== RPS26 40S ribosomal protein S26 in Gallus gallus [Q5ZM66] ==

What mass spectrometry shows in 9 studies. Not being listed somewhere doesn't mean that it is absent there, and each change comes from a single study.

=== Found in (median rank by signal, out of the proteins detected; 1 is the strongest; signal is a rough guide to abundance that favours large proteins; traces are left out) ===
• chondrogenic micromass culture	no. 73 of 5900 (1 study)
• midbrain	no. 120 of 5800 (1 study)
• brain	no. 410 of 6300 (1 study)
• skeletal muscle	no. 180 of 1000 (1 study)
• DT40 cells	no. 460 of 5100 (2 studies, 270 to 660)
• liver	no. 480 of 3300 (2 studies, 190 to 770)
• embryonic fibroblasts	no. 630 of 2300 (1 study)
• bursa of Fabricius (Gallus gallus with Reticuloendotheliosis virus)	no. 1200 of 5600 (1 study)

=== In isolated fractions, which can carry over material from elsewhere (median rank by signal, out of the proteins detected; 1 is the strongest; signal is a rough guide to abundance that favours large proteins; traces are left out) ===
• DT40 cells, chromatin	no. 740 of 4200 (1 study)